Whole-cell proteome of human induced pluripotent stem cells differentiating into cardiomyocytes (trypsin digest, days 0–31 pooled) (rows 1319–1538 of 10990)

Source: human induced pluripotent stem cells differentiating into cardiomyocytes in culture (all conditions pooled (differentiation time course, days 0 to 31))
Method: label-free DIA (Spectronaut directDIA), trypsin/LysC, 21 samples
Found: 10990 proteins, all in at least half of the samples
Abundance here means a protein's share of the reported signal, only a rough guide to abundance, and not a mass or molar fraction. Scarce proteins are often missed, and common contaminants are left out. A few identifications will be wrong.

SF3A2 (Splicing factor 3A subunit 2) [Q15428]: 0.016%; A0ABB0MV19 (Small ribosomal subunit protein bS6m): 0.016%; NT5DC2 (5'-nucleotidase domain-containing protein 2) [Q9H857]: 0.016%; MRPS18A (Large ribosomal subunit protein mL66) [Q9NVS2]: 0.016%; CNPY3 (Protein canopy homolog 3) [Q9BT09]: 0.016%; CACYBP (Calcyclin-binding protein) [Q9HB71]: 0.016%; TTLL12 (Tubulin--tyrosine ligase-like protein 12) [Q14166]: 0.016%; GOLGA2 (Golgin A2) [A0A8J9BZL8]: 0.016%; TMED4 (Transmembrane emp24 domain-containing protein 4) [Q7Z7H5]: 0.016%; PTMS (Parathymosin) [A0AA34QVV1]: 0.016%; RFC2 (Replication factor C subunit 2) [P35250]: 0.016%; NCBP1 (Nuclear cap-binding protein subunit 1) [Q09161]: 0.016%; STT3B (Dolichyl-diphosphooligosaccharide--protein glycosyltransferase subunit STT3B) [Q8TCJ2]: 0.016%; GM2A (Ganglioside GM2 activator) [P17900]: 0.016%; MAU2 (MAU2 chromatid cohesion factor homolog) [Q9Y6X3]: 0.016%; SF3B4 (Splicing factor 3B subunit 4) [Q15427]: 0.015%; HEXA (Beta-hexosaminidase subunit alpha) [P06865]: 0.015%; HUWE1 (E3 ubiquitin-protein ligase HUWE1) [Q7Z6Z7]: 0.015%; COPE (Coatomer subunit epsilon) [O14579]: 0.015%; ACTR3B (Actin-related protein 3B) [Q9P1U1]: 0.015%; SCRIB (Protein scribble homolog) [Q14160]: 0.015%; CORO1B (Coronin-1B) [Q9BR76]: 0.015%; EME1 (Structure-specific endonuclease subunit EME1) [Q96AY2]: 0.015%; PAFAH1B1 (Platelet-activating factor acetylhydrolase IB subunit beta) [P43034]: 0.015%; NUP107 (Nuclear pore complex protein Nup107) [P57740]: 0.015%; M0R2C6 (serine--tRNA ligase): 0.015%.
TRMT10C (tRNA methyltransferase 10 homolog C) [Q7L0Y3]: 0.015%; CPOX (Oxygen-dependent coproporphyrinogen-III oxidase, mitochondrial) [P36551]: 0.015%; HAT1 (Histone acetyltransferase type B catalytic subunit) [A0AAG2UVM1]: 0.015%; MSTRG.7862.3_12 [MSTRG.7862.3_12_12:79775931-79934931:-]: 0.015%; DYNC1I2 (Cytoplasmic dynein 1 intermediate chain 2) [Q13409]: 0.015%; GNAS (Guanine nucleotide-binding protein G(s) subunit alpha isoforms XLas) [Q5JWF2]: 0.015%; TST (Thiosulfate sulfurtransferase) [Q16762]: 0.015%; PLS3 (Plastin-3) [P13797]: 0.015%; PPP1CC (Serine/threonine-protein phosphatase PP1-gamma catalytic subunit) [P36873]: 0.015%; POLR2A (DNA-directed RNA polymerase II subunit RPB1) [P24928]: 0.015%; NAGA (Alpha-N-acetylgalactosaminidase) [P17050]: 0.015%; UBE2M (NEDD8-conjugating enzyme Ubc12) [P61081]: 0.015%; PAF1 (RNA polymerase II-associated factor 1 homolog) [Q8N7H5]: 0.015%; CPT1A (Carnitine O-palmitoyltransferase 1, liver isoform) [P50416]: 0.015%; CHCHD2 (Coiled-coil-helix-coiled-coil-helix domain-containing protein 2) [Q9Y6H1]: 0.015%; TRMT112 (Multifunctional methyltransferase subunit TRM112-like protein) [Q9UI30]: 0.015%; CERS2 (Ceramide synthase 2) [Q96G23]: 0.015%; BCKDHA (2-oxoisovalerate dehydrogenase subunit alpha, mitochondrial) [P12694]: 0.015%; ALDOC (Fructose-bisphosphate aldolase) [A8MVZ9]: 0.015%; GSPT1 (Eukaryotic peptide chain release factor GTP-binding subunit ERF3A) [P15170]: 0.015%; HNRNPLL (Heterogeneous nuclear ribonucleoprotein L-like) [Q8WVV9]: 0.015%; SLTM (SAFB-like transcription modulator) [Q9NWH9]: 0.015%; CRKL (Crk-like protein) [P46109]: 0.015%; ACBD3 (Golgi resident protein GCP60) [Q9H3P7]: 0.015%; PPAT (Amidophosphoribosyltransferase) [Q06203]: 0.015%; NCSTN (Nicastrin) [Q92542]: 0.015%.
MRPS31 (Small ribosomal subunit protein mS31) [Q92665]: 0.015%; POLR2B (DNA-directed RNA polymerase II subunit RPB2) [P30876]: 0.015%; SGSH (N-sulphoglucosamine sulphohydrolase) [P51688]: 0.015%; BTF3 (Transcription factor BTF3) [P20290]: 0.015%; SEC23A (Protein transport protein Sec23A) [Q15436]: 0.015%; TOPBP1 (DNA topoisomerase 2-binding protein 1) [Q92547]: 0.015%; DPF2 (Double PHD fingers 2) [J3KMZ8]: 0.015%; ENST00000397487_2 [ENST00000397487_2_2:131626006-131627263:]: 0.015%; TEX10 (Testis-expressed protein 10) [Q9NXF1]: 0.015%; BCAM (Basal cell adhesion molecule) [P50895]: 0.015%; DDX50 (ATP-dependent RNA helicase DDX50) [Q9BQ39]: 0.015%; PFDN2 (Prefoldin subunit 2) [Q9UHV9]: 0.015%; PLBD2 (Putative phospholipase B-like 2) [Q8NHP8]: 0.015%; GLDC (Glycine dehydrogenase (decarboxylating), mitochondrial) [P23378]: 0.015%; GATM (Glycine amidinotransferase, mitochondrial) [P50440]: 0.015%; MTA2 (Metastasis-associated protein MTA2) [O94776]: 0.015%; RPL36AL (Ribosomal protein eL42-like) [Q969Q0]: 0.015%; EBP (3-beta-hydroxysteroid-Delta(8),Delta(7)-isomerase) [Q15125]: 0.015%; TMEM258 (Dolichyl-diphosphooligosaccharide--protein glycosyltransferase subunit TMEM258) [P61165]: 0.015%; RBM15 (RNA-binding protein 15) [Q96T37]: 0.015%; NUP54 (Nucleoporin p54) [Q7Z3B4]: 0.015%; OGA (Protein O-GlcNAcase) [O60502]: 0.015%; MTX2 (Metaxin-2) [O75431]: 0.015%; NAMPT (Nicotinamide phosphoribosyltransferase) [P43490]: 0.015%; CDK1 (Cyclin-dependent kinase 1) [P06493]: 0.015%; SEC63 (Translocation protein SEC63 homolog) [Q9UGP8]: 0.015%.
EXOSC3 (Exosome complex component RRP40) [Q9NQT5]: 0.015%; SAR1A (Small COPII coat GTPase SAR1A) [Q9NR31]: 0.015%; PIP5K1A (Phosphatidylinositol 4-phosphate 5-kinase type-1 alpha) [Q99755]: 0.015%; LAMTOR5 (Ragulator complex protein LAMTOR5) [A0A8Z5A536]: 0.015%; NDUFA7 (NADH dehydrogenase [ubiquinone] 1 alpha subcomplex subunit 7) [O95182]: 0.014%; FTSJ3 (pre-rRNA 2'-O-ribose RNA methyltransferase FTSJ3) [Q8IY81]: 0.014%; ILK (Scaffold protein ILK) [Q13418]: 0.014%; AGRN (Agrin) [O00468]: 0.014%; LGMN (Legumain) [Q99538]: 0.014%; VBP1 (Prefoldin subunit 3) [P61758]: 0.014%; LRP1 (Prolow-density lipoprotein receptor-related protein 1) [Q07954]: 0.014%; PNP (Purine nucleoside phosphorylase) [P00491]: 0.014%; NANS (N-acetylneuraminate-9-phosphate synthase) [Q9NR45]: 0.014%; SCRN1 (Secernin-1) [Q12765]: 0.014%; VAPB (Vesicle-associated membrane protein-associated protein B/C) [O95292]: 0.014%; SCFD1 (Sec1 family domain-containing protein 1) [Q8WVM8]: 0.014%; EDF1 (Endothelial differentiation-related factor 1) [O60869]: 0.014%; LSM6 (U6 snRNA-associated Sm-like protein LSm6) [P62312]: 0.014%; LMAN1 (Protein ERGIC-53) [P49257]: 0.014%; MRPL50 (Large ribosomal subunit protein mL50) [Q8N5N7]: 0.014%; DNAJC8 (DnaJ homolog subfamily C member 8) [O75937]: 0.014%; MYCBP (c-Myc-binding protein) [Q99417]: 0.014%; LUC7L (Putative RNA-binding protein Luc7-like 1) [Q9NQ29]: 0.014%; GFPT1 (Glutamine--fructose-6-phosphate aminotransferase [isomerizing] 1) [Q06210]: 0.014%; PNPT1 (Polyribonucleotide nucleotidyltransferase 1, mitochondrial) [Q8TCS8]: 0.014%; THY1 (Thy-1 membrane glycoprotein) [P04216]: 0.014%.
KIF5C (Kinesin heavy chain isoform 5C) [O60282]: 0.014%; STAU1 (Double-stranded RNA-binding protein Staufen homolog 1) [O95793]: 0.014%; PPID (Peptidyl-prolyl cis-trans isomerase D) [Q08752]: 0.014%; PSMB6 (Proteasome subunit beta type-6) [P28072]: 0.014%; TSN (Translin) [Q15631]: 0.014%; NSUN2 (RNA cytosine C(5)-methyltransferase NSUN2) [Q08J23]: 0.014%; RRP1B (Ribosomal RNA processing protein 1 homolog B) [Q14684]: 0.014%; ALDH1A2 (Retinal dehydrogenase 2) [O94788]: 0.014%; CDK11B (Cyclin-dependent kinase 11B) [P21127]: 0.014%; RPS23 (Small ribosomal subunit protein uS12) [P62266]: 0.014%; ZYX (Zyxin) [Q15942]: 0.014%; FTH1 (Ferritin heavy chain) [P02794]: 0.014%; MRPL24 (Large ribosomal subunit protein uL24m) [Q96A35]: 0.014%; PREP (Prolyl endopeptidase) [P48147]: 0.014%; PCCA (Propionyl-CoA carboxylase alpha chain, mitochondrial) [P05165]: 0.014%; PDCD6IP (Programmed cell death 6-interacting protein) [Q8WUM4]: 0.014%; QDPR (Dihydropteridine reductase) [P09417]: 0.014%; PLOD1 (Procollagen-lysine,2-oxoglutarate 5-dioxygenase 1) [Q02809]: 0.014%; CPSF3 (Cleavage and polyadenylation specificity factor subunit 3) [Q9UKF6]: 0.014%; NUDT5 (ADP-sugar pyrophosphatase) [Q9UKK9]: 0.014%; DNAJB6 (DnaJ homolog subfamily B member 6) [O75190]: 0.014%; SMPD4 (Sphingomyelin phosphodiesterase 4) [A0A7P0T9J6]: 0.014%; NUP210 (Nuclear pore membrane glycoprotein 210) [Q8TEM1]: 0.014%; CKAP5 (Cytoskeleton-associated protein 5) [Q14008]: 0.014%; TMCO1 (Calcium load-activated calcium channel) [Q9UM00]: 0.014%; CLINT1 (Clathrin interactor 1) [Q14677]: 0.014%.
UCHL5 (Ubiquitin carboxyl-terminal hydrolase isozyme L5) [Q9Y5K5]: 0.014%; IQGAP1 (Ras GTPase-activating-like protein IQGAP1) [P46940]: 0.014%; CENPV (Centromere protein V) [Q7Z7K6]: 0.014%; SMARCD1 (SWI/SNF-related matrix-associated actin-dependent regulator of chromatin subfamily D member 1) [Q96GM5]: 0.014%; TXN2 (Thioredoxin, mitochondrial) [Q99757]: 0.014%; ERMP1 (Endoplasmic reticulum metallopeptidase 1) [Q7Z2K6]: 0.014%; MYH14 (Myosin-14) [Q7Z406]: 0.014%; MRPS7 (Small ribosomal subunit protein uS7m) [Q9Y2R9]: 0.014%; MRPS16 (Small ribosomal subunit protein bS16m) [Q9Y3D3]: 0.014%; NUP214 (Nuclear pore complex protein Nup214) [P35658]: 0.014%; ARPC5L (Actin-related protein 2/3 complex subunit 5-like protein) [Q9BPX5]: 0.014%; MACF1 (Microtubule actin crosslinking factor 1) [H3BQK9]: 0.014%; TMED5 (Transmembrane emp24 domain-containing protein 5) [Q9Y3A6]: 0.014%; CORO1C (Coronin-1C) [Q9ULV4]: 0.014%; ENY2 (Transcription and mRNA export factor ENY2) [Q9NPA8]: 0.014%; APOO (MICOS complex subunit MIC26) [Q9BUR5]: 0.014%; CTPS1 (CTP synthase 1) [P17812]: 0.014%; ISOC1 (Isochorismatase domain-containing protein 1) [Q96CN7]: 0.014%; PRPF3 (U4/U6 small nuclear ribonucleoprotein Prp3) [O43395]: 0.014%; MRE11 (Double-strand break repair protein MRE11) [P49959]: 0.014%; COL2A1 (Collagen alpha-1(II) chain) [P02458]: 0.014%, found in 18 of 21; AKR7A2 (Aflatoxin B1 aldehyde reductase member 2) [O43488]: 0.014%; ENST00000425843_X [ENST00000425843_X_X:121204239-121204593:]: 0.014%; GATAD2A (Transcriptional repressor p66-alpha) [Q86YP4]: 0.013%; HMGN5 (High mobility group nucleosome-binding domain-containing protein 5) [P82970]: 0.013%; DAG1 (Dystroglycan 1) [Q14118]: 0.013%.
CNOT1 (CCR4-NOT transcription complex subunit 1) [A5YKK6]: 0.013%; FBXO2 (F-box only protein 2) [Q9UK22]: 0.013%; PAIP1 (Polyadenylate-binding protein-interacting protein 1) [Q9H074]: 0.013%; SEC13 (Protein SEC13 homolog) [P55735]: 0.013%; NDUFAF2 (NADH dehydrogenase [ubiquinone] 1 alpha subcomplex assembly factor 2) [Q8N183]: 0.013%; MYO1C (Unconventional myosin-Ic) [O00159]: 0.013%; CHAMP1 (Chromosome alignment-maintaining phosphoprotein 1) [Q96JM3]: 0.013%; RBM12 (RNA-binding protein 12) [Q9NTZ6]: 0.013%; OXCT1 (Succinyl-CoA:3-ketoacid coenzyme A transferase 1, mitochondrial) [P55809]: 0.013%; FIP1L1 (Pre-mRNA 3'-end-processing factor FIP1) [A0A994J3I9]: 0.013%; FOCAD (Focadhesin) [Q5VW36]: 0.013%; VPS26A (Vacuolar protein sorting-associated protein 26A) [O75436]: 0.013%; CDH1 (Cadherin-1) [P12830]: 0.013%; NDUFB6 (NADH dehydrogenase [ubiquinone] 1 beta subcomplex subunit 6) [O95139]: 0.013%; GRSF1 (G-rich sequence factor 1) [Q12849]: 0.013%; CSRP2 (Cysteine and glycine-rich protein 2) [Q16527]: 0.013%; DDRGK1 (DDRGK domain-containing protein 1) [Q96HY6]: 0.013%; ACOT9 (Acyl-coenzyme A thioesterase 9, mitochondrial) [Q9Y305]: 0.013%; TRIM71 (E3 ubiquitin-protein ligase TRIM71) [Q2Q1W2]: 0.013%; MRPL39 (Large ribosomal subunit protein mL39) [Q9NYK5]: 0.013%; ACAA1 (3-ketoacyl-CoA thiolase, peroxisomal) [P09110]: 0.013%; PSME3 (Proteasome activator complex subunit 3) [P61289]: 0.013%; M6PR (Cation-dependent mannose-6-phosphate receptor) [P20645]: 0.013%; ADAM10 (Disintegrin and metalloproteinase domain-containing protein 10) [O14672]: 0.013%; ADD3 (Gamma-adducin) [Q9UEY8]: 0.013%; TGFBR1 (TGF-beta receptor type-1) [P36897]: 0.013%.
MAGED2 (Melanoma-associated antigen D2) [Q9UNF1]: 0.013%; TLN1 (Talin-1) [Q9Y490]: 0.013%; PPA2 (Inorganic pyrophosphatase 2, mitochondrial) [Q9H2U2]: 0.013%; LAMB2 (Laminin subunit beta-2) [P55268]: 0.013%; NTPCR (Cancer-related nucleoside-triphosphatase) [Q9BSD7]: 0.013%; CCDC47 (PAT complex subunit CCDC47) [Q96A33]: 0.013%; PCNP (PEST proteolytic signal-containing nuclear protein) [Q8WW12]: 0.013%; VPS4A (Vacuolar protein sorting-associated protein 4A) [Q9UN37]: 0.013%; HRAS (GTPase HRas) [P01112]: 0.013%; SMN1 (Survival motor neuron protein) [Q16637]: 0.013%; SEC31A (Protein transport protein Sec31A) [D6REX3]: 0.013%; MSTRG.464.8_1 [MSTRG.464.8_1_1:21823318-21937217:-]: 0.013%; PXDN (Peroxidasin homolog) [Q92626]: 0.013%; ZC3H14 (Zinc finger CCCH domain-containing protein 14) [Q6PJT7]: 0.013%; NUP153 (Nuclear pore complex protein Nup153) [P49790]: 0.013%; CYRIB (CYFIP related Rac1 interactor B) [A0A8V8TMP7]: 0.013%; RAB21 (Ras-related protein Rab-21) [Q9UL25]: 0.013%; COX20 (Cytochrome c oxidase assembly protein COX20, mitochondrial) [Q5RI15]: 0.013%; SUCLG2 (Succinate--CoA ligase [GDP-forming] subunit beta, mitochondrial) [Q96I99]: 0.013%; COPS8 (COP9 signalosome complex subunit 8) [Q99627]: 0.013%; COX7C (Cytochrome c oxidase subunit 7C, mitochondrial) [P15954]: 0.013%; LAMTOR3 (Ragulator complex protein LAMTOR3) [Q9UHA4]: 0.013%; PDCD5 (Programmed cell death protein 5) [O14737]: 0.013%; RAB13 (Ras-related protein Rab-13) [P51153]: 0.013%; COA3 (Cytochrome c oxidase assembly factor 3 homolog, mitochondrial) [Q9Y2R0]: 0.013%; COPG1 (Coatomer subunit gamma-1) [Q9Y678]: 0.013%.
MRPS9 (Small ribosomal subunit protein uS9m) [P82933]: 0.013%; DDX27 (Probable ATP-dependent RNA helicase DDX27) [Q96GQ7]: 0.013%; SGPL1 (Sphingosine-1-phosphate lyase 1) [O95470]: 0.013%; SSR3 (Translocon-associated protein subunit gamma) [Q9UNL2]: 0.013%; KIF5B (Kinesin-1 heavy chain) [P33176]: 0.013%; PFAS (Phosphoribosylformylglycinamidine synthase) [O15067]: 0.013%; ZNF638 (Zinc finger protein 638) [Q14966]: 0.013%; WDR43 (WD repeat-containing protein 43) [Q15061]: 0.013%; TIA1 (Cytotoxic granule associated RNA binding protein TIA1) [P31483]: 0.013%; YES1 (Tyrosine-protein kinase Yes) [P07947]: 0.013%; RRAS2 (Ras-related protein R-Ras2) [P62070]: 0.013%; DNASE2 (Deoxyribonuclease-2-alpha) [O00115]: 0.013%.